Danio rerio serpine2 – Glia-derived nexin precursor [Q7ZVL5]

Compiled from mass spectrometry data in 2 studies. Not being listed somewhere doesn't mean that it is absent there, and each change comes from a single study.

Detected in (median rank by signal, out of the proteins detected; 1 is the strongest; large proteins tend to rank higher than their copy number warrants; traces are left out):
PAC2 cells — #2000 of 6400 (1 study)
larval trunk — #3800 of 5700 (1 study)

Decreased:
zebrafish PAC2 embryonic cell line cultured cells | day 28 (late stationary phase) vs day 4 (early exponential phase) | 3.3× (n=3)
zebrafish PAC2 embryonic cell line cultured cells | day 18 (early stationary phase) vs day 7 (mid-exponential phase) | 1.7× (n=3)